== msh2 DNA mismatch repair protein in Xenopus laevis ==

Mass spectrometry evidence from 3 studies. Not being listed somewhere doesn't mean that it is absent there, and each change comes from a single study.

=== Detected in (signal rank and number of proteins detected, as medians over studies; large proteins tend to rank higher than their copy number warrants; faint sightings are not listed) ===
oocytes [no. 1800 of 5100 (1 study)]

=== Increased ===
UV-C irradiated DNA vs untreated DNA [sperm chromatin re-isolated from Xenopus laevis egg extract]: 230x (n=4)

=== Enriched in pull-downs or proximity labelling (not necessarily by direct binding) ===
DNA beads vs control [DNA-bead pull-downs from Xenopus laevis egg extract]: 130x (n=4)